**Uncharacterized protein (PF3D7_1405000) in Plasmodium falciparum**

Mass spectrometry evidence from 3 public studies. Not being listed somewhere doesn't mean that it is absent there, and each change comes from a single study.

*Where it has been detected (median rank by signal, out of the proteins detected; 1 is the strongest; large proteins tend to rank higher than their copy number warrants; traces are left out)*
- cultured cells	rank 2200 of 3800 (2 studies, 2000 to 2400)
- asexual blood stage (Plasmodium falciparum with Homo sapiens)	rank 3900 of 5900 (1 study)

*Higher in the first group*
- Plasmodium falciparum parasites in cultured human red blood cells, whole cell lysate; GID2 knockout vs wild type: 1.6× (n=5)
- Plasmodium falciparum IGP2 gametocytes in cultured human red blood cells; DPL deletion vs wild type, day 9: 1.7× (n=4)